## ZEAMMB73_Zm00001d043601 (Malic enzyme) in Zea mays

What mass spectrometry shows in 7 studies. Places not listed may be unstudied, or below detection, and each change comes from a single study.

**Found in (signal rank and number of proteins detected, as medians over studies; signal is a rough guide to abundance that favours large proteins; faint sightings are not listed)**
root (Zea mays with Herbaspirillum seropedicae) — rank 110 of 1000 (1 study)
root — rank 210 of 2200 (3 studies, 93 to 330)
leaf — rank 260 of 1700 (1 study)
callus — rank 610 of 1400 (1 study)

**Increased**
callus induced in culture from immature zygotic embryos of maize Tuxpeño VS-535 vs immature zygotic embryos of maize Tuxpeño VS-535 | callus induced from immature embryo (one month) vs immature embryo | quantified only in Callus from immature (n=3)
RuBisCO-depleted leaf extracts of maize inbred B73 | drought (10 days) vs well-watered, in inbred B73 | 1.7-fold (n=3)
roots of maize seedlings (var. Dekalb 7815) grown in CaCl2 solution | Herbaspirillum seropedicae HRC54 inoculation vs uninoculated | 1.6-fold (n=3)